Title: ER lipid raft associated 1 (ERLIN1), Equus caballus

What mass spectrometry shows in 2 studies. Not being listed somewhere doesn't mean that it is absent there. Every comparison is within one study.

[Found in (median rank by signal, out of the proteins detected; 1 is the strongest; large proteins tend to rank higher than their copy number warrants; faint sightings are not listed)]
- common digital extensor tendon  no. 1900 of 3800 (1 study)
- superficial digital flexor tendon  no. 2200 of 4600 (1 study)
- right atrium  no. 2300 of 4800 (1 study)
- right ventricle  no. 2300 of 4600 (1 study)
- deep digital flexor tendon  no. 2200 of 3900 (1 study)
- left ventricle  no. 2400 of 4500 (1 study)
- left atrium  no. 2500 of 4500 (1 study)